PBANKA_1349000 MSP7-like protein in Plasmodium berghei

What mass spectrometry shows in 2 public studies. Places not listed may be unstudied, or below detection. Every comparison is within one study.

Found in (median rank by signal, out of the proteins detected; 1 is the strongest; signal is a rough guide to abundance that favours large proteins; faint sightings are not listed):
  schizonts; no. 20 of 1800 (1 study)
  zygotes; no. 530 of 1200 (1 study)

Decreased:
  gexp15 knockout vs parental wild type, in saponin-treated schizonts purified from infected mice, Plasmodium berghei ANKA: 1.6× (n=4)